**Ampd1 – AMP deaminase 1, Rattus norvegicus**

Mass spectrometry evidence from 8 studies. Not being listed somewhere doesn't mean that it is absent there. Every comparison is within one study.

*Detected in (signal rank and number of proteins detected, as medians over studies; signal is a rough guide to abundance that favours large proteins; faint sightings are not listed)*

- skeletal muscle	no. 110 of 2600 (2 studies, 89 to 140)
- gastrocnemius muscle	no. 51 of 400 (1 study)
- plantaris muscle	no. 92 of 1100 (1 study)
- tibialis anterior muscle	no. 110 of 640 (1 study)
- muscle	no. 270 of 1400 (1 study)
- cerebrospinal fluid	no. 530 of 990 (1 study)
- lung	no. 1500 of 2700 (1 study)

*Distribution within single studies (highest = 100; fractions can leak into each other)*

- skeletal muscle 100, brain 1, lung 1, kidney 1, down to spleen 1
- skeletal muscle 100

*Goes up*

- 1 day of differentiation vs undifferentiated myoblasts, in membrane-enriched fraction of rat L6 myoblast cell line differentiated into myotubes: 1.3-fold (n=3)
- 3 days of differentiation vs undifferentiated myoblasts, in membrane-enriched fraction of rat L6 myoblast cell line differentiated into myotubes: 2.2-fold (n=3)
- 7-day myotubes vs undifferentiated myoblasts, in membrane-enriched fraction of rat L6 myoblast cell line differentiated into myotubes: 5.8-fold (n=3)

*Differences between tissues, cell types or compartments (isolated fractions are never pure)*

- skeletal muscle vs liver, both fresh frozen, in Rattus norvegicus: quantified only in muscle frozen (n=4)
- skeletal muscle vs heart, in Rattus norvegicus: 150-fold higher (n=8, technical repeats)
- leg muscle vs kidney, in Rattus norvegicus: quantified only in leg muscle (n=4)